== Felis catus SHMT1 – Serine hydroxymethyltransferase ==

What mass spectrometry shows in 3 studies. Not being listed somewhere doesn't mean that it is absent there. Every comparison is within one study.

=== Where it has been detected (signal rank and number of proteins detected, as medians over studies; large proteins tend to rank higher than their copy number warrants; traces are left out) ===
- renal medulla: #520 of 2400 (1 study)
- renal cortex: #600 of 2600 (1 study)
- brain: #780 of 1300 (1 study)
- skeletal muscle: #1000 of 2100 (1 study)